Title: Tyrosine 3-monooxygenase/tryptophan 5-monooxygenase activation protein zeta (YWHAZ), Equus caballus [A0A9L0SRR1]

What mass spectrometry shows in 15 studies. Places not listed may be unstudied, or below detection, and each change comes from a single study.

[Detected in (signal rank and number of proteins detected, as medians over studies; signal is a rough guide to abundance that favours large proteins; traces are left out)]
superficial digital flexor tendon | rank 75 of 4600 (1 study)
common digital extensor tendon | rank 78 of 3800 (1 study)
deep digital flexor tendon | rank 90 of 3900 (1 study)
myofibroblasts | rank 97 of 3200 (1 study)
right ventricle | rank 170 of 4600 (1 study)
articular cartilage | rank 160 of 3000 (1 study)
endometrium | rank 140 of 2000 (1 study)
yolk sac fluid | rank 98 of 660 (1 study)
seminal plasma | rank 93 of 550 (1 study)
synovial fluid | rank 110 of 420 (2 studies, 92 to 120)
left atrium | rank 330 of 3100 (3 studies, 160 to 720)
dental pulp | rank 190 of 880 (1 study)
right atrium | rank 440 of 3900 (2 studies, 140 to 740)
uterine fluid | rank 150 of 360 (1 study)
sperm | rank 110 of 190 (2 studies, 92 to 130)
left ventricle | rank 510 of 3600 (2 studies, 210 to 820)

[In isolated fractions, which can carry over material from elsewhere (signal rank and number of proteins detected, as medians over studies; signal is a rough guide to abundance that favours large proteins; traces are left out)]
synovial fluid, depleted of abundant proteins | rank 53 of 280 (1 study)
myofibroblasts, culture medium | rank 110 of 610 (1 study)
blood plasma, depleted of abundant proteins | rank 240 of 930 (1 study)